Tnp_DDE_dom domain-containing protein (CELE_F26E4.2) in Caenorhabditis elegans [O18686]

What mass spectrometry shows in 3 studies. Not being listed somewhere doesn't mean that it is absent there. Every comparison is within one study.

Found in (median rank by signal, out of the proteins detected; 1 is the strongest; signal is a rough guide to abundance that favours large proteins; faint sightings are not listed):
* young adult | no. 3300 of 5400 (1 study)

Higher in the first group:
* day 5 vs day 1 of adulthood, wild type — whole adult C. elegans worms — 2.2-fold (n=4)

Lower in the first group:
* UV-B (60 mJ/cm2, 6 h) vs mock treatment — whole L1 larvae of Caenorhabditis elegans (wild type N2) — 1.9-fold (n=5)